TG 15:0_16:0_22:6

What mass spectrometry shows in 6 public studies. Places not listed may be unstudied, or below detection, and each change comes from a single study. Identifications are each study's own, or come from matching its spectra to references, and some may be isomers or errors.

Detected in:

skeletal muscle (Danio rerio) — 1 study
brown adipose tissue (Mus musculus) — 1 study
skeletal muscle (Mus musculus) — 1 study
testis (Mus musculus) — 1 study
retina (Mus musculus) — 1 study
blood plasma (Mus musculus) — 1 study
liver (Mus musculus) — 1 study
liver tumor (Mus musculus) — 1 study
bone marrow-derived macrophages (Mus musculus) — 1 study

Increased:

LPS plus IFNγ vs untreated, in bone marrow-derived macrophages from mice: 14x (n=4)